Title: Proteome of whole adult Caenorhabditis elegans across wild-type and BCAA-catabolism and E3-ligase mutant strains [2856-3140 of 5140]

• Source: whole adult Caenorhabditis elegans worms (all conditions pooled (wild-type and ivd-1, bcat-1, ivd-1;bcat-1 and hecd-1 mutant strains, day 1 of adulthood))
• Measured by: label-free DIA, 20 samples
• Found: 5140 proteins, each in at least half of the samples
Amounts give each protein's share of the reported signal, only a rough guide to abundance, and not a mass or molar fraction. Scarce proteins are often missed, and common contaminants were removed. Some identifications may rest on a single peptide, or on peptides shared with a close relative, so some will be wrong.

symbol	protein_id	protein_name	amount (ppm)	seen_in
rrp-1	Q18674	Ribosomal RNA processing protein 1 homolog	24	20/20
cgp-1	Q18905	GTP-binding protein cgp-1	24	20/20
CELE_Y51F10.7	Q8TA47	MD-2-related lipid-recognition domain-containing protein	24	20/20
CELE_D2045.2	Q18983	Proteasome component Ecm29 N-terminal domain-containing protein	24	20/20
snap-29	P83351	Soluble NSF attachment protein 29	24	20/20
pfas-1	Q19311	Probable phosphoribosylformylglycinamidine synthase	24	20/20
mrps-23	P34748	Small ribosomal subunit protein mS23	24	20/20
lipl-5	O61866	Lipase lipl-5	24	17/20
CELE_Y41D4A.6	Q95Y25	Glutamyl-tRNA(Gln) amidotransferase subunit A, mitochondrial	24	18/20
CELE_F09E5.7	Q19257	PI31_Prot_N domain-containing protein	24	20/20
rsbp-1	Q9U379	R-Seven Binding Protein (R7BP) homolog	24	20/20
ehs-1	Q9BIF4	Eps15 (Endocytosis protein) Homologous Sequence	24	20/20
gln-1	Q95YD1	GLutamiNe synthetase (Glutamate-ammonia ligase)	24	20/20
lmtr-2	Q9N2U6	Ragulator complex protein LAMTOR2 homolog	24	20/20
C05D2.8	O45136	DUF3598 domain-containing protein	24	20/20
bli-4	P51559	Endoprotease bli-4	24	20/20
fli-1	P34268	Protein flightless-1 homolog	24	20/20
ZK1127.5	Q23400	Probable RNA 3'-terminal phosphate cyclase-like protein	24	20/20
rab-3	Q94986	Ras-related protein Rab-3	23	20/20
faah-3	O45089	Fatty Acid Amide Hydrolase homolog	23	20/20
aak-2	Q95ZQ4	5'-AMP-activated protein kinase catalytic subunit alpha-2	23	20/20
CELE_W02B12.1	Q23119	Lipase_GDSL domain-containing protein	23	20/20
CELE_F35F10.5	Q9GYU3	DUF19 domain-containing protein	23	20/20
natc-2	O16486	N-alpha-AcetylTransferase C complex subunit	23	20/20
CELE_F56A11.5	O44517	MOSC domain-containing protein	23	20/20
swd-2.2	Q18403	Set1 WD40 repeat protein homolog	23	20/20
CELE_Y71H2AM.1	Q9BL28	Probable tRNA N6-adenosine threonylcarbamoyltransferase	23	20/20
cpna-1	H2KYS8	Copine family protein 1	23	20/20
C05D9.3	Q9GYK2	Uncharacterized integrin beta-like protein C05D9.3	23	20/20
CELE_F39B2.3	O45496	15-oxoprostaglandin 13-reductase	23	20/20
hsp-12.1	O01263	Heat Shock Protein	23	20/20
CELE_Y48G1A.4	Q9N3Q9	Nucleolar protein 14	23	20/20
trx-2	Q17424	Probable thioredoxin-2	23	20/20
CELE_R12C12.9	H2L0B6	Lysosomal cobalamin transporter	23	20/20
arp-11	Q9GYR2	Actin-Related Proteins	23	20/20
gst-24	Q93694	Glutathione S-Transferase	23	20/20
CELE_ZK1128.7	G5EF99	SHSP domain-containing protein	23	20/20
tiar-2	Q9U2F5	TIA-1/TIAL RNA binding protein homolog	23	20/20
C27F2.4	Q18257	Methyltransferase BUD23	23	20/20
lcmt-1	P46554	Leucine carboxyl methyltransferase 1	23	20/20
CELE_K11H12.7	P91372	Protein sleepless	23	20/20
F44B9.2	P34423	Uncharacterized protein F44B9.2	23	20/20
hcp-4	G5EDA3	CENP-C-like protein HCP-4	23	20/20
ger-1	G5EER4	GDP-L-fucose synthase	23	20/20
cutc-1	P34630	Copper homeostasis protein cutC homolog	23	20/20
CELE_Y41D4A.5	Q95Y26	Protein-tyrosine-phosphatase	23	20/20
CELE_R148.5	H2KZA6	PID domain-containing protein	23	20/20
clh-1	G5EDQ0	Chloride channel protein	23	20/20
T23D8.3	O02327	Protein LTV1 homolog	23	20/20
CELE_Y41E3.7	A0A078BQL1	Golgi resident protein GCP60	23	20/20
C17C3.1	B0M0L9	Palmitoyl-CoA hydrolase	23	20/20
ajm-1	A0A1C3NSL9	Apical junction molecule ajm-1	23	20/20
C31H5.6	B3WFZ3	BAAT/acyl-CoA thioester hydrolase protein	23	20/20
CELE_F59A2.5	Q21019	L antigen family member 3	23	20/20
cht-3	Q18143	Chitinase-like protein C25A8.4	23	20/20
C11D2.4	O45069	Queuosine 5'-phosphate N-glycosylase/hydrolase	23	20/20
twk-18	Q18120	TWiK family of potassium channels protein 18	23	20/20
CELE_F56C9.6	A8WFF4	LsmAD domain-containing protein	23	20/20
npp-6	P91350	Nuclear Pore complex Protein	23	20/20
CELE_H14E04.2	H2L0A4	Winged helix-turn-helix domain-containing protein	23	20/20
C02B10.3	O44443	EGF-like domain-containing protein C02B10.3	23	20/20
sup-26	D5MCR4	SUPpressor	23	20/20
mua-3	P34576	Transmembrane cell adhesion receptor mua-3	23	20/20
tag-196	O16454	Cathepsin F	23	20/20
CELE_K07A1.17	Q09EE6	Uncharacterized protein	23	17/20
cyn-12	Q18445	Peptidyl-prolyl cis-trans isomerase	23	20/20
adbp-1	G5EDW1	Adr-2-binding protein 1	23	20/20
tufm-2	G5EDF5	Mitochondrial elongation factor Tu homologue	23	20/20
CELE_Y38E10A.22	H2KMK6	Armadillo-type protein	23	20/20
zig-7	O44730	Zwei Ig domain protein zig-7	23	20/20
dur-1	Q19790	Dauer Up-Regulated	23	20/20
faah-1	Q17449	Fatty acid amide hydrolase 1	23	20/20
C43H6.3	Q18587	ANK_REP_REGION domain-containing protein	23	20/20
C52E12.1	Q18782	RING-type E3 ubiquitin transferase	23	20/20
CELE_Y105C5B.15	A0A078BQP7	Purple acid phosphatase	23	20/20
mup-4	Q21281	Transmembrane matrix receptor MUP-4	23	20/20
CELE_T16G1.9	Q9U367	EIF3k	23	20/20
CELE_F27C1.2	P91284	Copper transport protein	23	20/20
F36G3.2	Q09318	Uncharacterized protein F36G3.2	23	20/20
smrd-1	G5EDG2	SWI/SNF-related matrix-associated actin-dependent regulator of chromatin subfamily A containing DEAD/H box 1 homolog	23	20/20
CELE_Y45F10D.7	O62477	WD_REPEATS_REGION domain-containing protein	23	20/20
CELE_ZK742.3	Q23090	NADH:flavin oxidoreductase/NADH oxidase N-terminal domain-containing protein	23	20/20
CELE_Y105C5A.8	Q2HQL2	DUF19 domain-containing protein	23	20/20
wrk-1	H2KZN9	Wrapper/Rega-1/Klingon homolog	23	20/20
CELE_Y54H5A.2	Q9BL64	Protein HGH1 homolog	23	20/20
CELE_W05F2.3	Q9TYT8	Transmembrane protein	23	20/20
ule-1	O01780	Uterine Lumin Expressed/locailized	23	20/20
CELE_Y55F3AM.3	Q8MXS6	RRM domain-containing protein	23	20/20
pqn-70	Q7JLH5	Prion-like-(Q/N-rich)-domain-bearing protein	23	20/20
atg-18	O16466	Autophagy-related protein 18	23	20/20
C50F4.1	Q18739	CHK kinase-like domain-containing protein	23	20/20
CELE_D2030.3	P90790	Fanconi anemia group I protein	23	20/20
CELE_Y54G11A.7	Q9XW01	Tetratricopeptide repeat protein 38	23	20/20
CELE_Y105E8A.3	Q8WQB6	Proton-coupled zinc antiporter SLC30A5	23	20/20
mdmh-35	P45967	Uncharacterized protein mdmh-35	23	20/20
C03F11.3	Q11124	Uncharacterized protein C03F11.3	23	20/20
rpb-2	Q10578	DNA-directed RNA polymerase II subunit RPB2	23	20/20
R05D3.9/R05D3.10	P34542	Uncharacterized protein R05D3.9	23	20/20
col-80	Q09456	Putative cuticle collagen 80	22	20/20
C14H10.2	G5EDI1	JAKMIP_CC3 domain-containing protein	22	20/20
C50F2.3	P91175	Pre-mRNA-splicing factor SYF1	22	20/20
noah-1	H2KZ73	NOmpA Homolog (Drosophila nompA: no mechanoreceptor potential A)	22	20/20
CELE_T23G11.1	Q9XVI1	Transmembrane protein	22	20/20
CELE_F18C12.3	G5EFM7	Serum response factor-binding protein 1	22	20/20
pes-4	Q95Y67	Patterned Expression Site	22	20/20
aman-1	Q20829	Alpha-mannosidase	22	20/20
CELE_K01A2.5	Q9TZ58	AB hydrolase-1 domain-containing protein	22	20/20
ugt-31	Q86S61	UDP-GlucuronosylTransferase	22	20/20
Y45F10C.2/C08F11.12	O45941	UPF0375 protein Y45F10C.2	22	20/20
CELE_K11D12.13	Q4R127	BPTI/Kunitz inhibitor domain-containing protein	22	20/20
CELE_Y116A8C.30	E8MDW0	NADH dehydrogenase [ubiquinone] 1 alpha subcomplex subunit 12	22	20/20
ipla-1	G5EEM9	Intracellular phospholipase A1	22	20/20
CELE_Y39G10AR.9	G4SF15	WD_REPEATS_REGION domain-containing protein	22	20/20
Y75B8A.31	Q9XW78	FAM172 family protein homolog Y75B8A.31	22	20/20
mdt-9	Q0KHC0	Guanine nucleotide exchange factor MSS4	22	20/20
isw-1	P41877	Chromatin-remodeling complex ATPase chain isw-1	22	20/20
CELE_R12C12.5	Q21959	Charged multivesicular body protein 4b	22	20/20
rab-35	Q9U2C3	RAB family	22	20/20
cdc-5l	G5EFC4	Cell Division Cycle related	22	20/20
hsp-16.1	P34696	Heat shock protein Hsp-16.1/Hsp-16.11	22	20/20
CELE_Y75B8A.14	Q9XW68	GPN-loop GTPase 3	22	20/20
wdr-46	Q19873	WD repeat-containing protein 46	22	20/20
ddx-23	Q95QN2	DEAD boX helicase homolog	22	20/20
lsm-4	Q19952	Probable U6 snRNA-associated Sm-like protein LSm4	22	20/20
npp-18	O45933	Nucleoporin SEH1	22	20/20
tin-9.1	Q17754	Mitochondrial import inner membrane translocase subunit Tim9	22	20/20
mat-3	Q19294	Cell division cycle protein 23 homolog	22	20/20
pcp-1	P34610	Putative serine protease pcp-1	22	20/20
metl-1	Q23126	tRNA (guanine-N(7)-)-methyltransferase	22	20/20
CELE_T22H9.1	A0A0K3AV58	rRNA biogenesis protein RRP36	22	20/20
sart-3	Q17430	Spliceosome associated factor 3, U4/U6 recycling protein	22	20/20
CELE_T10E9.4	O01600	Domain of unknown function DX domain-containing protein	22	20/20
rig-3	Q18806	Neuronal immunoglobulin domain-containing protein rig-3	22	20/20
sec-31	G5EFY6	Yeast SEC homolog	22	20/20
R05G6.4	Q21755	Nitric oxide synthase-interacting protein homolog	22	20/20
T13F2.2	Q94045	Putative RNA polymerase II transcriptional coactivator	22	20/20
mex-5	Q9XUB2	Zinc finger protein mex-5	22	20/20
npp-4	Q9XWK3	Nuclear Pore complex Protein	22	20/20
tgt-2	Q9NEU3	Queuine tRNA-ribosyltransferase accessory subunit 2	22	20/20
CELE_D1081.7	A5Z2T6	HTH OST-type domain-containing protein	22	20/20
retr-1	P34431	Retrotransposon-like protein 1	22	20/20
wdfy-3	G5EFJ7	WD40 and FYVE domain protein	22	17/20
CELE_T14B4.3	Q22482	VWFA domain-containing protein	22	20/20
CELE_F36A2.3	G5EDM5	Malate dehydrogenase	22	20/20
hint-3	D3KFR7	HIstidiNe Triad nucleotide-binding protein	22	20/20
CELE_Y48E1C.4	Q8I0Z3	SnoaL-like domain-containing protein	22	20/20
dgn-1	Q22629	DystroGlycaN	22	20/20
CELE_Y71H2AM.2	Q9BL29	Phosphatidylinositol-4,5-bisphosphate 4-phosphatase	22	20/20
rpc-2	Q27492	DNA-directed RNA polymerase subunit beta	22	20/20
CELE_T23G7.3	Q22705	G-patch domain-containing protein	22	20/20
oma-2	Q23359	CCCH-type zinc finger protein oma-2	22	20/20
lntl-1	H2KYP1	LIN-24 (Twenty-four) Like	22	20/20
B0513.4	O45227	Transposase	22	20/20
elpc-1	Q9N595	Elongator complex protein 1	22	20/20
CELE_T12D8.5	O45783	Secreted protein	22	20/20
C50F4.16	Q95ZW9	Uridine diphosphate glucose pyrophosphatase NUDT14	22	20/20
asah-1	O45686	Acid ceramidase	22	20/20
clec-150	O44871	C-type LECtin	22	20/20
CELE_F19F10.3	O01516	DUF4440 domain-containing protein	22	20/20
mrpl-13	Q95QL2	Mitochondrial Ribosomal Protein, Large	22	20/20
F26E4.3	P90850	Uncharacterized peptidase C1-like protein F26E4.3	22	20/20
luc-7L	Q09217	LUC7-related splicing factor homolog	22	20/20
pid-1	Q19541	Protein pid-1	22	20/20
atg-4.1	K8ESC5	Cysteine protease atg-4.1	22	20/20
CELE_H05C05.1	H2L0A8	RRM domain-containing protein	22	20/20
dlc-2	Q21557	Probable dynein light chain 2, cytoplasmic	22	20/20
dod-23	Q20615	Downstream Of DAF-16 (Regulated by DAF-16)	22	20/20
abhd-3.2	Q18610	Protein abhd-3.2	22	20/20
CELE_F02E9.1	O01314	Vacuolar ATPase assembly protein VMA22	21	20/20
CELE_T12A2.7	Q22417	Pre-mRNA-splicing factor SPF27	21	20/20
lin-40	O61907	DIOX_N domain-containing protein	21	20/20
homt-1	Q9N4D9	Alpha N-terminal protein methyltransferase 1	21	20/20
uba-2	Q9NAN1	SUMO-activating enzyme subunit uba-2	21	20/20
ubxn-6	Q8WTJ4	UBX domain-containing protein 6	21	20/20
CELE_Y92H12BR.2	Q9BPN9	Chromatin target of PRMT1 protein C-terminal domain-containing protein	21	20/20
gck-1	H2L099	Germinal center kinase 1	21	20/20
vps-36	Q19519	Related to yeast Vacuolar Protein Sorting factor	21	20/20
CELE_Y53F4B.18	Q9NAB7	Amidase domain-containing protein	21	20/20
psmd-9	Q10920	Probable 26S proteasome non-ATPase regulatory subunit 9	21	20/20
scm-1	G5EED5	Secretory carrier-associated membrane protein	21	20/20
dcs-1	G5EFS4	m7GpppX diphosphatase	21	20/20
hmt-1	G5EFD4	Heavy metal tolerance factor 1	21	20/20
CELE_Y111B2A.2	Q9BHL9	Mitochondrial cytochrome c oxidase subunit VIc/VIIs domain-containing protein	21	19/20
CELE_F57C2.4	O45596	Toxin	21	20/20
rskn-2	Q18846	Putative ribosomal protein S6 kinase alpha-2	21	20/20
thn-1	Q19874	THaumatiN family	21	20/20
acin-1	P91156	ACINus (Mammalian Apoptotic Chromatin condensation Inducer in the Nucleus) homolog	21	20/20
CELE_R74.8	O45722	RING-type domain-containing protein	21	20/20
perm-1	Q22090	PERMeable eggshell	21	19/20
fust-1	Q18265	FUS/TLS RNA binding protein homolog	21	20/20
mrpl-1	Q7KPW7	Mitochondrial Ribosomal Protein, Large	21	20/20
spch-1	Q17626	SPerm CHromatin enriched	21	18/20
ran-5	Q21961	Associated with RAN (Nuclear import/export) function	21	20/20
ZK1236.5	P34621	Uncharacterized protein ZK1236.5	21	20/20
pro-1	Q22006	Pre-rRNA-processing protein pro-1	21	20/20
rbx-1	Q23457	RING-box protein 1	21	20/20
CELE_Y71F9AL.12	Q9N4I5	Increased recombination centers protein 6	21	20/20
CELE_F08G12.2	Q19211	U5 small nuclear ribonucleoprotein 40 kDa protein	21	20/20
C35D10.6	Q18483	NADP-dependent oxidoreductase domain-containing protein	21	20/20
gly-9	Q9U2C4	Probable N-acetylgalactosaminyltransferase 9	21	20/20
snu-23	P34670	Putative zinc finger matrin-type protein snu-23	21	18/20
C08F8.3	Q17829	Uncharacterized protein	21	20/20
CELE_T08B6.4	O44527	Endo/exonuclease/phosphatase domain-containing protein	21	20/20
ckc-1	Q22820	Choline Kinase C	21	20/20
nprt-1	Q95XX1	Nicotinate phosphoribosyltransferase	21	20/20
tbh-1	Q9XTQ6	Tyramine beta-hydroxylase	21	20/20
obr-4	O01686	Oxysterol-binding protein	21	20/20
daz-1	Q20870	DAZ protein 1	21	20/20
let-858	Q17336	Pre-mRNA-splicing factor CWC22 homolog	21	20/20
swsn-4	G5EF53	SWI/SNF chromatin remodeling complex core catalytic subunit swsn-4	21	20/20
CELE_Y65B4BL.1	H1ZUX7	Domain of unknown function DB domain-containing protein	21	20/20
zipt-9	Q9XVJ5	Zrt (ZRT), Irt-(IRT-) like Protein Transporter	21	20/20
CELE_Y105E8A.2	Q9NF22	Endoplasmic reticulum lectin 1	21	20/20
fnta-1	O44501	FarNesylTransferase, Alpha subunit	21	20/20
CELE_Y50D7A.10	Q8IAA5	ADF-H domain-containing protein	21	20/20
C02C2.6	P34274	TIP41-like protein	21	20/20
lips-15	Q9NAK4	LIPaSe related	21	18/20
ddl-3	Q7K742	Daf-16-Dependent Longevity (WT but not daf-16 lifespan increased)	21	20/20
CELE_Y37A1B.17	G5ECK4	SH3 domain-containing GRB2-like protein	21	20/20
gly-3	P34678	Polypeptide N-acetylgalactosaminyltransferase 3	21	20/20
vps-26	O01258	Vacuolar protein sorting-associated protein 26	21	20/20
ymel-1	P54813	ATP-dependent zinc metalloprotease YME1 homolog	21	20/20
let-502	P92199	Rho-associated protein kinase let-502	21	20/20
irg-3	A0A0M7REP5	Infection Response protein	21	20/20
suox-1	Q9XTQ8	SUlfite OXidase	21	20/20
mop-25.1	Q21643	MO25 (MOuse embryo scaffolding Protein) homolog	21	20/20
CELE_Y104H12D.2	Q9N5A2	Piwi domain-containing protein	21	20/20
erp-1	Q20005	Endophilin-Related Protein	21	20/20
vps-60	O16458	Related to yeast Vacuolar Protein Sorting factor	21	20/20
CELE_Y73E7A.2	Q9GUM5	Protein BFR2	21	20/20
mogs-1	Q19426	Mannosyl-oligosaccharide glucosidase	21	20/20
CELE_Y43B11AR.1	Q9N3X4	MS Related Protein	21	15/20
ula-1	Q18217	NEDD8-activating enzyme E1 regulatory subunit	21	20/20
CELE_T02B11.3	H2L0C8	DUF19 domain-containing protein	21	20/20
otub-3	F5GU86	OTUBain deubiquitylating protease homolog	21	20/20
slc-36.2	G4SQY7	SLC (SoLute Carrier) homolog	21	20/20
CELE_DC2.5	Q9UAW2	DeHydrogenases, Short chain	21	20/20
moc-2	Q23069	MOlybdenum Cofactor biosynthesis	21	20/20
nape-2	Q965X9	N-acyl-phosphatidylethanolamine-hydrolyzing phospholipase D 2	21	20/20
acdh-13	H2KYN3	Acyl CoA DeHydrogenase	21	20/20
dct-11	Q23190	DAF-16/FOXO Controlled, germline Tumor affecting	21	20/20
tps-2	O45380	Alpha,alpha-trehalose-phosphate synthase [UDP-forming] 2	21	20/20
rtfo-1	G5EBY0	RNA polymerase-associated protein RTF1 homolog	21	20/20
mfn-1	Q23125	Mitoferrin	21	20/20
ech-9	A0A061AKU6	Enoyl-CoA Hydratase	21	19/20
coq-1	P91093	COenzyme Q (Ubiquinone) biosynthesis	21	20/20
rpb-3	Q93338	RNA Polymerase II (B) subunit	20	20/20
stdh-1	Q17703	Putative steroid dehydrogenase 1	20	20/20
nrde-3	Q21691	Nuclear RNAi defective-3 protein	20	20/20
ugt-50	Q22295	Putative UDP-glucuronosyltransferase ugt-50	20	20/20
let-607	O44743	CREB-H transcription factor homolog let-607	20	20/20
vha-20	Q9XTY9	Vacuolar H ATPase	20	20/20
T09A5.5	P45965	Uncharacterized protein T09A5.5	20	20/20
dod-24	Q9XUH3	Downstream Of DAF-16 (Regulated by DAF-16)	20	20/20
vps-37	O44158	Related to yeast Vacuolar Protein Sorting factor	20	20/20
ipp-5	Q17848	Probable type I inositol 1,4,5-trisphosphate 5-phosphatase	20	20/20
zyg-12	Q23529	Zygote defective protein 12	20	20/20
dph-2	Q09454	2-(3-amino-3-carboxypropyl)histidine synthase subunit 2	20	20/20
CELE_Y62H9A.3	Q9XWT5	Candidate secreted effector protein	20	20/20
npp-22	Q8I4N3	Nucleoporin ndc-1	20	20/20
lin-61	B2D6M2	Protein lin-61	20	20/20
rab-14	Q93874	RAB family	20	20/20
csn-4	Q9N359	COP9 signalosome complex subunit 4	20	20/20
CELE_T04A8.8	Q22144	Rad60/SUMO-like domain-containing protein	20	18/20
CELE_K01A11.2	Q21069	protein-histidine N-methyltransferase	20	20/20
CELE_Y105E8A.1	K8ES47	Glutaredoxin domain-containing protein	20	20/20
acl-7	G5EFP8	ACyLtransferase-like	20	20/20
leo-1	Q17431	RNA polymerase-associated protein LEO1	20	20/20
sago-1	A0A0T7CIX3	Piwi-like protein	20	20/20
tli-1	Q93565	ToLlIp homolog	20	20/20
CELE_Y48G10A.2	H2KML5	RING-type E3 ubiquitin transferase	20	20/20
CELE_Y48C3A.3	Q9NAG5	Failed axon connections homolog	20	20/20
dnj-25	G5EDJ6	Auxilin	20	20/20
erl-1	A3QMC6	Erlin	20	20/20
spp-2	Q8MPX7	SaPosin-like Protein family	20	20/20
cox-11	Q95QD5	Cytochrome OXidase assembly protein	20	20/20
C30H6.9	Q9XVR5	Altered inheritance of mitochondria protein 36, mitochondrial	20	20/20
CELE_F58A6.1	Q20959	Delta(3,5)-Delta(2,4)-dienoyl-CoA isomerase, mitochondrial	20	20/20
unc-11	Q9XZI6	Phosphatidylinositol-binding clathrin assembly protein unc-11	20	20/20
ubh-1	Q9UAV3	Ubiquitin carboxyl-terminal hydrolase	20	20/20
ndx-7	P91148	Putative nudix hydrolase 7	20	20/20
CELE_T24A6.20	Q965J1	YitH/HolE acetyltransferase (GNAT) domain-containing protein	20	20/20
coq-3	O18235	Ubiquinone biosynthesis O-methyltransferase, mitochondrial	20	20/20
wbp-11	Q09556	WW domain-binding protein wbp-11	20	20/20
CELE_Y106G6A.4	G5EF57	BAR domain-containing protein	20	20/20